Uncharacterized protein F23B12.7 (F23B12.7) in Caenorhabditis elegans

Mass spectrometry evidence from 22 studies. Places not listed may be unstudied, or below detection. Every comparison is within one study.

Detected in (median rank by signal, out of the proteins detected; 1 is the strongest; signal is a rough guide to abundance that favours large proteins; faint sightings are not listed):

gonad	#440 of 2500 (1 study)
young adult	#1000 of 5200 (2 studies, 610 to 1500)
whole animal	#1300 of 5000 (3 studies, 1100 to 1500)
L4 larva	#1800 of 6000 (1 study)
whole body	#2100 of 5100 (7 studies, 630 to 2600)
adult worm	#1300 of 1900 (1 study)
whole organism	#1900 of 4100 (4 studies, 1400 to 3200)
larva	#2000 of 3300 (1 study)
gravid adult	#2200 of 3400 (1 study)

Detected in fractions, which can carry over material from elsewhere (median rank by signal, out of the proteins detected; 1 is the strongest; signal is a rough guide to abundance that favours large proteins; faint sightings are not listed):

whole animal, polysomes	#810 of 2900 (1 study)
whole animal, insoluble fraction	#1000 of 3900 (1 study)
L4 larva, mitochondria	#1600 of 5900 (1 study)

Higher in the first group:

added Sip1 vs no added chaperone, in insoluble fraction of lysate from non-synchronized hsp-17 deletion Caenorhabditis elegans heated at 37 °C: 1.7x (n=4)
tif-1A RNAi vs control RNAi at adult day 12, in whole adult Caenorhabditis elegans worms fed E. coli HT115: 2.1x (n=5)
ncl-1 RNAi vs control RNAi at adult day 2, in whole adult Caenorhabditis elegans worms fed E. coli HT115: 1.9x (n=5)
ncl-1 RNAi vs control RNAi at adult day 6, in whole adult Caenorhabditis elegans worms fed E. coli HT115: 3.1x (n=5)
ncl-1 RNAi vs control RNAi at adult day 12, in whole adult Caenorhabditis elegans worms fed E. coli HT115: 5x (n=5)
rpn-6 RNAi vs empty vector RNAi, in whole day 5 adult Caenorhabditis elegans worms: quantified only in rpn-6 RNAi (n=3)

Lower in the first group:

added Hsp17 vs no added chaperone, in soluble fraction of lysate from non-synchronized hsp-17 deletion Caenorhabditis elegans heated at 37 °C: 1.6x (n=4)
added Sip1 vs no added chaperone, in soluble fraction of lysate from non-synchronized hsp-17 deletion Caenorhabditis elegans heated at 37 °C: 2.3x (n=4)
day 5 vs day 1 of adulthood, wild type, in whole adult C. elegans worms: 3.3x (n=4)
adult day 12 vs adult day 2, both control RNAi, in whole adult Caenorhabditis elegans worms fed E. coli HT115: 2.8x (n=5)

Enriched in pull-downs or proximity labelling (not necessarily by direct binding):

UV-crosslinked vs non-crosslinked oligo(dT) capture, vhl-1(ok161) mutant, in oligo(dT) pull-downs from young adult vhl-1(ok161) mutant Caenorhabditis elegans worms: 8.8x (n=2)

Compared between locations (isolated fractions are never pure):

gonad vs intestine, single-worm tissue, in Caenorhabditis elegans: 85x higher (n=6)
gonad vs intestine, tissue pooled from five worms, in Caenorhabditis elegans: 5.6x higher (n=4)